## sbmC (DNA gyrase inhibitor), Escherichia coli

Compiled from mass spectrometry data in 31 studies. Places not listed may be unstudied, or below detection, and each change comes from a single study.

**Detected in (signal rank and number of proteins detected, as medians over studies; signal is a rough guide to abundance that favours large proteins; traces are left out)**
cultured cells (Escherichia coli with Escherichia phage hildybeyeler) | #450 of 2400 (1 study)
cultured cells | #940 of 1900 (21 studies, middle half 700 to 1300)
adhered cells | #700 of 1000 (1 study)
biofilm | #1400 of 2500 (1 study)

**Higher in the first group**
Escherichia coli K-12 DH5α cells grown in M9LB medium; early stationary phase vs exponential phase: 2.3× (n=3)
Escherichia coli BLR(DE3) cells grown in Luria Bertani broth; stationary phase (22 h) vs exponential phase (3 h): 4.5× (n=5)

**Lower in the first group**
Escherichia coli K-12 cells; editing-deficient IleRS vs wild-type IleRS, both with clpB deletion and valine added: 1.8× (n=4)
Escherichia coli K-12 cells growing in LB; 90 min outgrowth vs stationary phase (0 min): 52× (n=2)
Escherichia coli K-12 MG1655 cells grown in Gutnick minimal medium and nitrogen-starved for 24 h; hfq deletion vs wild type: 1.4× (n=3)
Escherichia coli BW25113 cells grown anaerobically in LB with nitrate; tusA deletion vs wild type: 1.7× (n=3)
Escherichia coli BW25113 cells grown anaerobically in LB with nitrate; mnmA deletion vs wild type: 1.6× (n=3)
engineered formatotrophic Escherichia coli K4 strains carrying the mevalonate pathway plasmid; evolved K4Me1 vs K4e parental strain, during mevalonate production: 2× (n=4)
engineered formatotrophic Escherichia coli K4 strains carrying the mevalonate pathway plasmid; evolved K4Me2 vs K4e parental strain, during mevalonate production: 6.4× (n=4)
Escherichia coli cells grown in M9 minimal medium; glucose plus casamino acids vs glucose only, strain LY177: quantified only in LY177 glucose (n=3)

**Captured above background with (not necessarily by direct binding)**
probe-labelled proteins enriched from live Escherichia coli K12 ΔpdxJ cells; PL8 probe enrichment vs DMSO: 4.7× (n=3)
probe-labelled proteins enriched from live Escherichia coli K12 ΔpdxJ cells; PL10 probe enrichment vs DMSO: 9.5× (n=3)
soluble lysate of Escherichia coli on Ni-NTA columns; Resc4 pull-down vs column without bait: 78× (n=2)